## RpL37-1 – Large ribosomal subunit protein eL37A in Drosophila melanogaster

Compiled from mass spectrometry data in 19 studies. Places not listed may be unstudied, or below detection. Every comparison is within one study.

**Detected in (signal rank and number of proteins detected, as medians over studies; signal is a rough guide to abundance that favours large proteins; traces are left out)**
- larva; no. 600 of 5100 (2 studies, 360 to 840)
- testis; no. 990 of 5700 (1 study)
- prepupa; no. 1100 of 6900 (1 study)
- head; no. 910 of 4600 (4 studies, 210 to 1300)
- flight muscle; no. 710 of 2200 (1 study)
- embryo; no. 710 of 1600 (1 study)
- midgut; no. 1400 of 2400 (1 study)
- S2R+ cells; no. 2300 of 4200 (1 study)

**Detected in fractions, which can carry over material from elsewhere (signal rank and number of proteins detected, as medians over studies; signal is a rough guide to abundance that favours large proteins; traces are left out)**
- embryo, nucleus; no. 93 of 3600 (1 study)
- L2-4 cells, final pellet; no. 120 of 3300 (1 study)
- L2-4 cells, membranes; no. 180 of 3900 (1 study)
- L2-4 cells, cytoplasm; no. 180 of 3300 (1 study)
- L2-4 cells, soluble nuclear extract; no. 230 of 3800 (1 study)
- L2-4 cells, chromatin; no. 250 of 3400 (1 study)
- S2 cells, lipid droplets; no. 300 of 4100 (1 study)
- ovarian somatic cells, chromatin; no. 150 of 690 (1 study)
- Kc167 cells, nucleus; no. 420 of 3600 (1 study)

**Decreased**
- P. entomophila infection (16 h) vs uninfected [dissected guts of adult male Drosophila melanogaster]: 1.7× (n=5)

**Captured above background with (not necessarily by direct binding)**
- Golgi Mgat2-TurboID vs cytosolic V5-TurboID labeling [NeutrAvidin pull-downs of biotinylated proteins from fat body of Drosophila melanogaster larvae 0 h after wing imaginal disc ablation]: 2.9× (n=3)
- ER BirA*G3-ER vs cytosolic V5-TurboID labeling [NeutrAvidin pull-downs of biotinylated proteins from fat body of Drosophila melanogaster larvae 0 h after wing imaginal disc ablation]: 5.7× (n=3)
- TurboID-Cmb vs control lacking Cmb [streptavidin pull-downs of the detergent-insoluble fraction from Drosophila S2 cells]: quantified only in TurboID-Cmb (n=3)